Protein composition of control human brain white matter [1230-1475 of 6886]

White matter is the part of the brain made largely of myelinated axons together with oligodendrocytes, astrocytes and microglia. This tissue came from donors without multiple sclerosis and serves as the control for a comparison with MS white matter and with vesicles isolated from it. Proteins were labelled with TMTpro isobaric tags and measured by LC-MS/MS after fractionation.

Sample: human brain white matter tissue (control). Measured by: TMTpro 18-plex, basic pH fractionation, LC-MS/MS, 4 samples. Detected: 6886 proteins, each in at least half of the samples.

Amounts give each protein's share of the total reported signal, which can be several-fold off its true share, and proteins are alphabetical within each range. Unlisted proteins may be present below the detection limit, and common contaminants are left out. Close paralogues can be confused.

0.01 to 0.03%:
{"gene name": "ACAD8", "description": "Isobutyryl-CoA dehydrogenase, mitochondrial"}
{"gene name": "ACAT2", "description": "Acetyl-CoA acetyltransferase, cytosolic"}
{"gene name": "ACBD7", "description": "Acyl-CoA-binding domain-containing protein 7"}
{"gene name": "ACOT9", "description": "Acyl-coenzyme A thioesterase 9, mitochondrial"}
{"gene name": "ACSS1", "description": "Acetyl-coenzyme A synthetase 2-like, mitochondrial"}
{"gene name": "ACTR3B", "description": "Actin-related protein 3B"}
{"gene name": "ADAP1", "description": "Arf-GAP with dual PH domain-containing protein 1"}
{"gene name": "ADCY1", "description": "Adenylate cyclase type 1"}
{"gene name": "ADGRL1", "description": "Adhesion G protein-coupled receptor L1"}
{"gene name": "ADK", "description": "Adenosine kinase"}
{"gene name": "AHCYL2", "description": "Adenosylhomocysteinase 3"}
{"gene name": "AHSA1", "description": "Activator of 90 kDa heat shock protein ATPase homolog 1"}
{"gene name": "AK4", "description": "Adenylate kinase 4, mitochondrial"}
{"gene name": "ANKMY2", "description": "Ankyrin repeat and MYND domain-containing protein 2"}
{"gene name": "ANXA1", "description": "Annexin A1"}
{"gene name": "ANXA11", "description": "Annexin A11"}
{"gene name": "AP1M1", "description": "AP-1 complex subunit mu-1"}
{"gene name": "APOD", "description": "Apolipoprotein D"}
{"gene name": "AQP4", "description": "Aquaporin-4"}
{"gene name": "ARHGAP1", "description": "Rho GTPase-activating protein 1"}
{"gene name": "ARHGAP21", "description": "Rho GTPase-activating protein 21"}
{"gene name": "ARHGAP5", "description": "Rho GTPase-activating protein 5"}
{"gene name": "ARL6IP5", "description": "PRA1 family protein 3"}
{"gene name": "ARPC3", "description": "Actin-related protein 2/3 complex subunit 3"}
{"gene name": "ARPC4", "description": "Actin-related protein 2/3 complex subunit 4"}
{"gene name": "ATAD3A", "description": "ATPase family AAA domain-containing protein 3A"}
{"gene name": "ATG4B", "description": "Cysteine protease ATG4B"}
{"gene name": "ATL3", "description": "Atlastin-3"}
{"gene name": "ATP5MJ", "description": "ATP synthase membrane subunit j"}
{"gene name": "AVL9", "description": "Late secretory pathway protein AVL9 homolog"}
{"gene name": "BCAP31", "description": "B-cell receptor-associated protein 31"}
{"gene name": "BDH2", "description": "Dehydrogenase/reductase SDR family member 6"}
{"gene name": "BLVRA", "description": "Biliverdin reductase A"}
{"gene name": "BTBD8", "description": "BTB/POZ domain-containing protein 8"}
{"gene name": "C11orf54", "description": "Ester hydrolase C11orf54"}
{"gene name": "CACYBP", "description": "Calcyclin-binding protein"}
{"gene name": "CAD", "description": "Multifunctional protein CAD"}
{"gene name": "CADM4", "description": "Cell adhesion molecule 4"}
{"gene name": "CALB2", "description": "Calretinin"}
{"gene name": "CAMK4", "description": "Calcium/calmodulin-dependent protein kinase type IV"}
{"gene name": "CAMKK1", "description": "Calcium/calmodulin-dependent protein kinase kinase 1"}
{"gene name": "CAST", "description": "Calpain inhibitor"}
{"gene name": "CD47", "description": "Leukocyte surface antigen CD47"}
{"gene name": "CEND1", "description": "Cell cycle exit and neuronal differentiation protein 1"}
{"gene name": "CFL2", "description": "Cofilin-2"}
{"gene name": "CKAP4", "description": "Cytoskeleton-associated protein 4"}
{"gene name": "CLIC1", "description": "Chloride intracellular channel protein 1"}
{"gene name": "CLUH", "description": "Clustered mitochondria protein homolog"}
{"gene name": "CNDP1", "description": "Beta-Ala-His dipeptidase"}
{"gene name": "COL12A1", "description": "Collagen alpha-1(XII) chain"}
{"gene name": "COL1A1", "description": "Collagen alpha-1(I) chain"}
{"gene name": "COL6A1", "description": "Collagen alpha-1(VI) chain"}
{"gene name": "COL6A2", "description": "Collagen alpha-2(VI) chain"}
{"gene name": "COPS5", "description": "COP9 signalosome complex subunit 5"}
{"gene name": "CORO1A", "description": "Coronin-1A"}
{"gene name": "CPE", "description": "Carboxypeptidase E"}
{"gene name": "CPNE3", "description": "Copine-3"}
{"gene name": "CPNE6", "description": "Copine-6"}
{"gene name": "CPPED1", "description": "Serine/threonine-protein phosphatase CPPED1"}
{"gene name": "CPT1A", "description": "Carnitine O-palmitoyltransferase 1, liver isoform"}
{"gene name": "CRYZ", "description": "Quinone oxidoreductase"}
{"gene name": "CSK", "description": "Tyrosine-protein kinase CSK"}
{"gene name": "CSNK2A2", "description": "Casein kinase II subunit alpha'"}
{"gene name": "CSNK2B", "description": "Casein kinase II subunit beta"}
{"gene name": "DCTN4", "description": "Dynactin subunit 4"}
{"gene name": "DCXR", "description": "L-xylulose reductase"}
{"gene name": "DDX19A", "description": "ATP-dependent RNA helicase DDX19A"}
{"gene name": "DLG1", "description": "Disks large homolog 1"}
{"gene name": "DLG3", "description": "Discs, large homolog 3 (Neuroendocrine-dlg, Drosophila), isoform CRA_b"}
{"gene name": "DLGAP1", "description": "Disks large-associated protein 1"}
{"gene name": "DOCK1", "description": "Dedicator of cytokinesis protein 1"}
{"gene name": "DPP3", "description": "Dipeptidyl peptidase 3"}
{"gene name": "DYNC1LI2", "description": "Cytoplasmic dynein 1 light intermediate chain 2"}
{"gene name": "EIF2S1", "description": "Eukaryotic translation initiation factor 2 subunit 1"}
{"gene name": "EIF3C", "description": "Eukaryotic translation initiation factor 3 subunit C"}
{"gene name": "EIF3D", "description": "Eukaryotic translation initiation factor 3 subunit D"}
{"gene name": "EIF3L", "description": "Eukaryotic translation initiation factor 3 subunit L"}
{"gene name": "EIF4A3", "description": "Eukaryotic initiation factor 4A-III"}
{"gene name": "EMC1", "description": "ER membrane protein complex subunit 1"}
{"gene name": "EPS15", "description": "Epidermal growth factor receptor substrate 15"}
{"gene name": "ERI3", "description": "ERI1 exoribonuclease 3"}
{"gene name": "ERP29", "description": "Endoplasmic reticulum resident protein 29"}
{"gene name": "EXOC1", "description": "Exocyst complex component 1"}
{"gene name": "EXOC2", "description": "Exocyst complex component 2"}
{"gene name": "EXOC8", "description": "Exocyst complex component 8"}
{"gene name": "FAHD1", "description": "Oxaloacetate tautomerase FAHD1, mitochondrial"}
{"gene name": "FAHD2A", "description": "Oxaloacetate tautomerase FAHD2A, mitochondrial"}
{"gene name": "FARSA", "description": "Phenylalanine--tRNA ligase"}
{"gene name": "FLII", "description": "Protein flightless-1 homolog"}
{"gene name": "FOLH1", "description": "Glutamate carboxypeptidase 2"}
{"gene name": "FSD1", "description": "Fibronectin type III and SPRY domain-containing protein 1"}
{"gene name": "FTL", "description": "Ferritin light chain"}
{"gene name": "FUBP1", "description": "Far upstream element-binding protein 1"}
{"gene name": "FUS", "description": "RNA-binding protein FUS"}
{"gene name": "GABRG2", "description": "Gamma-aminobutyric acid receptor subunit gamma-2"}
{"gene name": "GART", "description": "Trifunctional purine biosynthetic protein adenosine-3"}
{"gene name": "GC", "description": "Gc-globulin"}
{"gene name": "GCA", "description": "Grancalcin"}
{"gene name": "GMPS", "description": "GMP synthase [glutamine-hydrolyzing]"}
{"gene name": "GNB4", "description": "Guanine nucleotide-binding protein subunit beta-4"}
{"gene name": "GNG2", "description": "Guanine nucleotide-binding protein G(I)/G(S)/G(O) subunit gamma-2"}
{"gene name": "GPRIN1", "description": "G protein-regulated inducer of neurite outgrowth 1"}
{"gene name": "GRB2", "description": "Growth factor receptor-bound protein 2"}
{"gene name": "GRM5", "description": "Metabotropic glutamate receptor 5"}
{"gene name": "GSR", "description": "Glutathione reductase, mitochondrial"}
{"gene name": "GSTK1", "description": "Glutathione S-transferase kappa 1"}
{"gene name": "GUCY1A2", "description": "Guanylate cyclase soluble subunit alpha-2"}
{"gene name": "GYG1", "description": "Glycogenin-1"}
{"gene name": "HAGH", "description": "Hydroxyacylglutathione hydrolase, mitochondrial"}
{"gene name": "HDAC11", "description": "Histone deacetylase 11"}
{"gene name": "HIBCH", "description": "3-hydroxyisobutyryl-CoA hydrolase, mitochondrial"}
{"gene name": "HINT1", "description": "Adenosine 5'-monophosphoramidase HINT1"}
{"gene name": "HNRNPA1", "description": "Helix-destabilizing protein"}
{"gene name": "HNRNPDL", "description": "Heterogeneous nuclear ribonucleoprotein D-like"}
{"gene name": "HSPE1", "description": "10 kDa heat shock protein, mitochondrial"}
{"gene name": "IGLL5", "description": "Immunoglobulin lambda-like polypeptide 5"}
{"gene name": "IQSEC2", "description": "IQ motif and SEC7 domain-containing protein 2"}
{"gene name": "KIF5A", "description": "Kinesin heavy chain isoform 5A"}
{"gene name": "LCP1", "description": "Plastin-2"}
{"gene name": "LGI3", "description": "Leucine-rich repeat LGI family member 3"}
{"gene name": "LHPP", "description": "Phospholysine phosphohistidine inorganic pyrophosphate phosphatase"}
{"gene name": "LIMCH1", "description": "LIM and calponin homology domains-containing protein 1"}
{"gene name": "LINGO1", "description": "Leucine-rich repeat and immunoglobulin-like domain-containing nogo receptor-interacting protein 1"}
{"gene name": "LMNB2", "description": "Lamin-B2"}
{"gene name": "MACROH2A1", "description": "Core histone macro-H2A.1"}
{"gene name": "MAP4K4", "description": "Mitogen-activated protein kinase kinase kinase kinase 4"}
{"gene name": "MAPK8IP3", "description": "C-Jun-amino-terminal kinase-interacting protein 3"}
{"gene name": "MAT2B", "description": "Methionine adenosyltransferase 2 subunit beta"}
{"gene name": "ME1", "description": "NADP-dependent malic enzyme"}
{"gene name": "METAP2", "description": "Methionine aminopeptidase 2"}
{"gene name": "MICAL3", "description": "[F-actin]-monooxygenase MICAL3"}
{"gene name": "MPP1", "description": "55 kDa erythrocyte membrane protein"}
{"gene name": "MTMR10", "description": "Myotubularin-related protein 10"}
{"gene name": "MVD", "description": "Diphosphomevalonate decarboxylase"}
{"gene name": "MYADM", "description": "Myeloid-associated differentiation marker"}
{"gene name": "MYCBP2", "description": "RCR-type E3 ubiquitin transferase"}
{"gene name": "MYL6", "description": "Myosin light polypeptide 6"}
{"gene name": "NBAS", "description": "NBAS subunit of NRZ tethering complex"}
{"gene name": "NDUFA3", "description": "NADH dehydrogenase [ubiquinone] 1 alpha subcomplex subunit 3"}
{"gene name": "NDUFA7", "description": "NADH dehydrogenase [ubiquinone] 1 alpha subcomplex subunit 7"}
{"gene name": "NDUFB7", "description": "NADH dehydrogenase [ubiquinone] 1 beta subcomplex subunit 7"}
{"gene name": "NECAB1", "description": "N-terminal EF-hand calcium-binding protein 1"}
{"gene name": "NECTIN1", "description": "Nectin-1"}
{"gene name": "NIT2", "description": "Omega-amidase NIT2"}
{"gene name": "NONO", "description": "Non-POU domain-containing octamer-binding protein"}
{"gene name": "NPM1", "description": "Nucleophosmin"}
{"gene name": "NRBP1", "description": "Nuclear receptor-binding protein"}
{"gene name": "NSFL1C", "description": "NSFL1 cofactor p47"}
{"gene name": "NUMA1", "description": "Nuclear mitotic apparatus protein 1"}
{"gene name": "OPTN", "description": "Optineurin"}
{"gene name": "ORM1", "description": "Alpha-1-acid glycoprotein 1"}
{"gene name": "OTUD7B", "description": "OTU domain-containing protein 7B"}
{"gene name": "PBXIP1", "description": "Pre-B-cell leukemia transcription factor-interacting protein 1"}
{"gene name": "PDPK1", "description": "3-phosphoinositide-dependent protein kinase 1"}
{"gene name": "PDXP", "description": "Chronophin"}
{"gene name": "PEX5L", "description": "PEX5-related protein"}
{"gene name": "PGAM2", "description": "Phosphoglycerate mutase 2"}
{"gene name": "PGBD5", "description": "PiggyBac transposable element-derived protein 5"}
{"gene name": "PHF24", "description": "PHD finger protein 24"}
{"gene name": "PHLDB1", "description": "Pleckstrin homology-like domain family B member 1"}
{"gene name": "PICK1", "description": "PRKCA-binding protein"}
{"gene name": "PIK3R4", "description": "Phosphoinositide 3-kinase regulatory subunit 4"}
{"gene name": "PIP4K2C", "description": "Phosphatidylinositol 5-phosphate 4-kinase type-2 gamma"}
{"gene name": "PITPNB", "description": "Phosphatidylinositol transfer protein beta isoform"}
{"gene name": "PLCG1", "description": "1-phosphatidylinositol 4,5-bisphosphate phosphodiesterase gamma-1"}
{"gene name": "PLXNB2", "description": "Plexin-B2"}
{"gene name": "POR", "description": "NADPH--cytochrome P450 reductase"}
{"gene name": "PPIB", "description": "Peptidyl-prolyl cis-trans isomerase B"}
{"gene name": "PPME1", "description": "Protein phosphatase methylesterase 1"}
{"gene name": "PPP1R12A", "description": "Protein phosphatase 1 regulatory subunit 12A"}
{"gene name": "PRMT5", "description": "Protein arginine N-methyltransferase 5"}
{"gene name": "PSMA3", "description": "Proteasome subunit alpha type-3"}
{"gene name": "PSMA7", "description": "Proteasome subunit alpha type-7"}
{"gene name": "PSMB1", "description": "Proteasome subunit beta type-1"}
{"gene name": "PSMC4", "description": "26S proteasome regulatory subunit 6B"}
{"gene name": "PSMC5", "description": "26S proteasome regulatory subunit 8"}
{"gene name": "PSMD13", "description": "26S proteasome non-ATPase regulatory subunit 13"}
{"gene name": "PSMD3", "description": "26S proteasome non-ATPase regulatory subunit 3"}
{"gene name": "PTGR2", "description": "Prostaglandin reductase 2"}
{"gene name": "PTPN23", "description": "Tyrosine-protein phosphatase non-receptor type 23"}
{"gene name": "PTPRE", "description": "Receptor-type tyrosine-protein phosphatase epsilon"}
{"gene name": "QARS1", "description": "Glutamine--tRNA ligase"}
{"gene name": "RAB11FIP5", "description": "Rab11 family-interacting protein 5"}
{"gene name": "RAB12", "description": "Ras-related protein Rab-12"}
{"gene name": "RAB5A", "description": "Ras-related protein Rab-5A"}
{"gene name": "RAB5C", "description": "Ras-related protein Rab-5C"}
{"gene name": "RAD23B", "description": "UV excision repair protein RAD23 homolog B"}
{"gene name": "RALGAPB", "description": "Ral GTPase-activating protein subunit beta"}
{"gene name": "RANGAP1", "description": "Ran GTPase-activating protein 1"}
{"gene name": "RASA1", "description": "Ras GTPase-activating protein 1"}
{"gene name": "RHEB", "description": "GTP-binding protein Rheb"}
{"gene name": "RIC8A", "description": "Chaperone Ric-8A"}
{"gene name": "RIMS1", "description": "Regulating synaptic membrane exocytosis protein 1"}
{"gene name": "RPL10A", "description": "Large ribosomal subunit protein uL1"}
{"gene name": "RPL12", "description": "Large ribosomal subunit protein uL11"}
{"gene name": "RPL30", "description": "60S ribosomal protein L30"}
{"gene name": "RPL7", "description": "Large ribosomal subunit protein uL30"}
{"gene name": "RPL9", "description": "Large ribosomal subunit protein uL6"}
{"gene name": "RPN2", "description": "Dolichyl-diphosphooligosaccharide--protein glycosyltransferase subunit 2"}
{"gene name": "RPS19", "description": "Small ribosomal subunit protein eS19"}
{"gene name": "RPS6KA2", "description": "Ribosomal protein S6 kinase"}
{"gene name": "RPS8", "description": "Small ribosomal subunit protein eS8"}
{"gene name": "SARS2", "description": "Seryl-tRNA synthetase"}
{"gene name": "SCG2", "description": "Secretogranin-2"}
{"gene name": "SCYL1", "description": "N-terminal kinase-like protein"}
{"gene name": "SEC22B", "description": "Vesicle-trafficking protein SEC22b"}
{"gene name": "SEC23A", "description": "Protein transport protein SEC23"}
{"gene name": "SERPINB6", "description": "Serpin B6"}
{"gene name": "SET", "description": "Protein SET"}
{"gene name": "SFXN1", "description": "Sideroflexin-1"}
{"gene name": "SH3GL1", "description": "Endophilin-A2"}
{"gene name": "SH3KBP1", "description": "SH3 domain-containing kinase-binding protein 1"}
{"gene name": "SHMT2", "description": "Serine hydroxymethyltransferase, mitochondrial"}
{"gene name": "SKIC3", "description": "Superkiller complex protein 3"}
{"gene name": "SLC4A1", "description": "Band 3 anion transport protein"}
{"gene name": "SLC6A17", "description": "Sodium-dependent neutral amino acid transporter SLC6A17"}
{"gene name": "SMS", "description": "Spermine synthase"}
{"gene name": "SNX9", "description": "Sorting nexin-9"}
{"gene name": "SOD1", "description": "Superoxide dismutase [Cu-Zn]"}
{"gene name": "SRP54", "description": "Signal recognition particle subunit SRP54"}
{"gene name": "STMN1", "description": "Stathmin"}
{"gene name": "STRN", "description": "Striatin"}
{"gene name": "STXBP3", "description": "Syntaxin-binding protein 3"}
{"gene name": "STXBP6", "description": "Syntaxin-binding protein 6"}
{"gene name": "SUCLG2", "description": "Succinate--CoA ligase [GDP-forming] subunit beta, mitochondrial"}
{"gene name": "SUGP2", "description": "SURP and G-patch domain-containing protein 2"}
{"gene name": "SVIP", "description": "Small VCP/p97-interacting protein"}
{"gene name": "SYT7", "description": "Synaptotagmin-7"}
{"gene name": "TARDBP", "description": "TAR DNA-binding protein 43"}
{"gene name": "THNSL1", "description": "Threonine synthase-like 1"}
{"gene name": "THOP1", "description": "Thimet oligopeptidase"}
{"gene name": "TMSB4X", "description": "Thymosin beta-4"}
{"gene name": "TPRG1L", "description": "Tumor protein p63-regulated gene 1-like protein"}
{"gene name": "TRIM3", "description": "Tripartite motif-containing protein 3"}
{"gene name": "TTC7B", "description": "Tetratricopeptide repeat protein 7B"}
{"gene name": "TWF2", "description": "Twinfilin-2"}
{"gene name": "UBE2K", "description": "Ubiquitin-conjugating enzyme E2 K"}
{"gene name": "UBR1", "description": "E3 ubiquitin-protein ligase UBR1"}
{"gene name": "UFL1", "description": "E3 UFM1-protein ligase 1"}
{"gene name": "USP24", "description": "Ubiquitin carboxyl-terminal hydrolase 24"}
{"gene name": "VAPA", "description": "Vesicle-associated membrane protein-associated protein A"}
{"gene name": "VBP1", "description": "Prefoldin subunit 3"}
{"gene name": "VPS4A", "description": "Vacuolar protein sorting-associated protein 4A"}
{"gene name": "VPS53", "description": "Vacuolar protein sorting-associated protein 53 homolog"}
{"gene name": "WASF1", "description": "Actin-binding protein WASF1"}
{"gene name": "ZFR", "description": "Zinc finger RNA-binding protein"}